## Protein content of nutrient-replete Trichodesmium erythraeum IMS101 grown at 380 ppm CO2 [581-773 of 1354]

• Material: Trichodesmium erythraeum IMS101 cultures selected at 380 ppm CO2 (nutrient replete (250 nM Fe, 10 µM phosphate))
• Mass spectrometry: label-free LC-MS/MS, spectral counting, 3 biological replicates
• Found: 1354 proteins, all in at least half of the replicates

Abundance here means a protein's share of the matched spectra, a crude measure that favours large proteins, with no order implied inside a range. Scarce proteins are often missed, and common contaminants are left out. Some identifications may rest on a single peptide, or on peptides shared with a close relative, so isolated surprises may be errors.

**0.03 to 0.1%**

| Id | Name |
| --- | --- |
| gi|113473973 | glycoside hydrolase family protein |
| gi|113474007 | hypothetical protein |
| gi|113474016 | Pirin-like protein |
| gi|113474058 | hypothetical protein |
| gi|113474063 | trans-hexaprenyltranstransferase |
| gi|113474065 | hypothetical protein |
| gi|113474117 | AbrB family transcriptional regulator |
| gi|113474135 | alkyl hydroperoxide reductase |
| gi|113474140 | glutamate--cysteine ligase |
| gi|113474154 | asparaginase |
| gi|113474161 | nusG gene product |
| gi|113474162 | secE gene product |
| gi|113474164 | hypothetical protein |
| gi|113474171 | cytochrome-c oxidase |
| gi|113474178 | putative alpha-isopropylmalate/homocitrate synthase family transferase |
| gi|113474219 | engA gene product |
| gi|113474297 | hypothetical protein |
| gi|113474306 | adenine phosphoribosyltransferase |
| gi|113474312 | cobalamin synthesis protein, P47K |
| gi|113474328 | aldo/keto reductase |
| gi|113474378 | cyclophilin type peptidyl-prolyl cis-trans isomerase |
| gi|113474440 | clpX gene product |
| gi|113474452 | hypothetical protein |
| gi|113474453 | ribose-phosphate pyrophosphokinase |
| gi|113474454 | hypothetical protein |
| gi|113474474 | putative protein serine/threonine phosphatase |
| gi|113474537 | 2-amino-4-hydroxy-6-hydroxymethyldihydropteridine pyrophosphokinase |
| gi|113474553 | stress protein |
| gi|113474630 | putative galactoside ABC transporter |
| gi|113474666 | putative iron-sulfur cluster-binding protein |
| gi|113474695 | nuclease |
| gi|113474718 | guaA gene product |
| gi|113474724 | oxidoreductase-like protein |
| gi|113474725 | 2Fe-2S ferredoxin |
| gi|113474758 | dTDP-glucose 4,6-dehydratase |
| gi|113474763 | acetyl-CoA carboxylase carboxyltransferase subunit alpha |
| gi|113474764 | GTP cyclohydrolase |
| gi|113474765 | phosphoglucomutase |
| gi|113474787 | phycobilisome protein |
| gi|113474798 | hypothetical protein |
| gi|113474837 | hypothetical protein |
| gi|113474840 | sulfate transporter |
| gi|113474898 | NUDIX hydrolase |
| gi|113474917 | nucleotidyl transferase |
| gi|113474920 | hypothetical protein |
| gi|113474921 | hypothetical protein |
| gi|113474924 | rod shape-determining protein MreB |
| gi|113474927 | acetylglutamate kinase |
| gi|113474938 | hypothetical protein |
| gi|113474943 | peptidase M23B |
| gi|113475051 | biotin carboxyl carrier protein |
| gi|113475071 | dTDP-4-dehydrorhamnose reductase |
| gi|113475077 | cyclic nucleotide-regulated ABC bacteriocin/lantibiotic exporter |
| gi|113475081 | group 1 glycosyl transferase |
| gi|113475084 | group 1 glycosyl transferase |
| gi|113475143 | ribH gene product |
| gi|113475173 | phosphoribosylamine--glycine ligase |
| gi|113475220 | hypothetical protein |
| gi|113475235 | hypothetical protein |
| gi|113475280 | isopentenyl pyrophosphate isomerase |
| gi|113475300 | type II and III secretion system protein |
| gi|113475380 | carbamoyltransferase |
| gi|113475420 | type II secretion system protein E |
| gi|113475437 | hypothetical protein |
| gi|113475466 | short-chain dehydrogenase/reductase SDR |
| gi|113475479 | hypothetical protein |
| gi|113475486 | 3-oxoacyl-ACP synthase |
| gi|113475542 | cell surface protein |
| gi|113475551 | hypothetical protein |
| gi|113475562 | glycogen debranching protein GlgX |
| gi|113475586 | flavin reductase-like FMN-binding protein |
| gi|113475654 | type 11 methyltransferase |
| gi|113475655 | hypothetical protein |
| gi|113475705 | peptidase S9, prolyl oligopeptidase active site region |
| gi|113475773 | phosphoglycerate mutase |
| gi|113475775 | pentapeptide repeat-containing protein |
| gi|113475802 | type 12 methyltransferase |
| gi|113475813 | group 1 glycosyl transferase |
| gi|113475837 | peptidase S8/S53 subtilisin kexin sedolisin |
| gi|113475862 | thiG gene product |
| gi|113475881 | signal transduction protein |
| gi|113475902 | NAD-dependent epimerase/dehydratase |
| gi|113475917 | hypothetical protein |
| gi|113475923 | hypothetical protein |
| gi|113475944 | trpD gene product |
| gi|113475946 | carbamoyl phosphate synthase small subunit |
| gi|113475995 | hypothetical protein |
| gi|113476016 | surE gene product |
| gi|113476025 | hypothetical protein |
| gi|113476038 | photosystem II reaction center protein Psb28 |
| gi|113476045 | putative endoribonuclease L-PSP |
| gi|113476054 | GTP-binding protein LepA |
| gi|113476085 | pyrE gene product |
| gi|113476087 | thiamine biosynthesis protein ThiC |
| gi|113476106 | phycobilisome linker polypeptide |
| gi|113476111 | methionine synthase |
| gi|113476122 | carboxymethylenebutenolidase |
| gi|113476145 | NAD(P)H-quinone oxidoreductase subunit 2 |
| gi|113476198 | glycogen debranching protein |
| gi|113476231 | peptidase C14, caspase catalytic subunit p20 |
| gi|113476330 | PfkB protein |
| gi|113476336 | bifunctional phosphoribosyl-AMP cyclohydrolase/phosphoribosyl-ATP pyrophosphatase |
| gi|113476368 | peptidase M16-like protein |
| gi|113476369 | peptidase M16-like |
| gi|113476379 | hypothetical protein |
| gi|113476387 | bifunctional pantoate ligase/cytidylate kinase |
| gi|113476426 | zinc-binding alcohol dehydrogenase |
| gi|113476449 | thioredoxin domain-containing protein |
| gi|113476451 | chorismate synthase |
| gi|113476467 | NADH dehydrogenase I subunit M |
| gi|113476484 | prfC gene product |
| gi|113476499 | peptidase M14, carboxypeptidase A |
| gi|113476522 | FkbM family methyltransferase |
| gi|113476538 | amino acid adenylation domain-containing protein |
| gi|113476540 | D-alanine--D-alanine ligase |
| gi|113476599 | hypothetical protein |
| gi|113476604 | 1-deoxy-D-xylulose-5-phosphate synthase |
| gi|113476649 | hypothetical protein |
| gi|113476673 | hypothetical protein |
| gi|113476694 | hypothetical protein |
| gi|113476698 | hypothetical protein |
| gi|113476699 | hypothetical protein |
| gi|113476718 | AMP-dependent synthetase and ligase |
| gi|113476722 | single-strand binding protein/primosomal replication protein n |
| gi|113476733 | hypothetical protein |
| gi|113476765 | glycosyl transferase family protein |
| gi|113476767 | phycobilisome protein |
| gi|113476776 | hypothetical protein |
| gi|113476779 | FtsH peptidase |
| gi|113476869 | extracellular solute-binding protein |
| gi|113476885 | glycosyl transferase family protein |
| gi|113476886 | beta-Ig-H3/fasciclin |
| gi|113476914 | hypothetical protein |
| gi|113476915 | nitrogen-fixing NifU-like protein |
| gi|113476965 | DSH-like |
| gi|113476984 | pheS gene product |
| gi|113477041 | hypothetical protein |
| gi|113477068 | hypothetical protein |
| gi|113477090 | cyclic nucleotide-binding protein |
| gi|113477110 | hypothetical protein |
| gi|113477159 | 5'-methylthioadenosine phosphorylase |
| gi|113477198 | exoribonuclease II |
| gi|113477202 | OmpA/MotB protein |
| gi|113477210 | precorrin-8X methylmutase |
| gi|113477217 | type 11 methyltransferase |
| gi|113477230 | hypothetical protein |
| gi|113477236 | geranylgeranyl reductase |
| gi|113477250 | anthranilate synthase, component I |
| gi|113477251 | pheophorbide a oxygenase |
| gi|113477271 | hypothetical protein |
| gi|113477272 | hypothetical protein |
| gi|113477274 | group 1 glycosyl transferase |
| gi|113477299 | hypothetical protein |
| gi|113477302 | protein tyrosine phosphatase |
| gi|113477317 | glyQ gene product |
| gi|113477392 | hypothetical protein |
| gi|113477463 | cell wall hydrolase/autolysin |
| gi|113477493 | methionine-R-sulfoxide reductase |
| gi|113477508 | naphthoate synthase |
| gi|113477526 | putative phycoerythrin-associated linker protein |
| gi|113477562 | nifW gene product |
| gi|113477572 | phosphonate ABC transporter periplasmic phosphonate-binding protein |
| gi|113477579 | hypothetical protein |
| gi|113477581 | hypothetical protein |
| gi|113477591 | farnesyl-diphosphate synthase |
| gi|113477595 | pyridoxine 5'-phosphate synthase |
| gi|113477604 | extracellular solute-binding protein |
| gi|113477619 | oxidoreductase-like protein |
| gi|113477718 | glutamate dehydrogenase |
| gi|113477720 | hemH gene product |
| gi|113477723 | OpcA protein |
| gi|113477753 | MoaD family protein |
| gi|113477786 | hypothetical protein |
| gi|113477791 | L-lysine 2,3-aminomutase |
| gi|113477797 | heat shock protein DnaJ-like |
| gi|113477825 | N-acetyltransferase GCN5 |
| gi|113477861 | bifunctional 3,4-dihydroxy-2-butanone 4-phosphate synthase/GTP cyclohydrolase II/unknown domain fusion protein |
| gi|113477891 | trpA gene product |
| gi|113477903 | outer membrane efflux protein |
| gi|113478069 | tryptophanyl-tRNA synthetase |
| gi|113478071 | glycine cleavage T protein (aminomethyl transferase) |
| gi|113478085 | putative inner membrane protein translocase component YidC |
| gi|113478333 | aroB gene product |
| gi|113478391 | secF gene product |

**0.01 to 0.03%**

| Gene or accession | Protein |
| --- | --- |
| gi|113473954 | Rho termination factor-like protein |
| gi|113474190 | ABC transporter-like protein |
| gi|113474398 | FHA domain-containing protein |
| gi|113474771 | HEAT repeat-containing PBS lyase |
| gi|113476104 | photosystem antenna protein-like protein |
| gi|113476570 | 30S ribosomal protein S17 |
| gi|113476571 | 50S ribosomal protein L29 |
| gi|113476932 | hypothetical protein |
| gi|113478123 | hypothetical protein |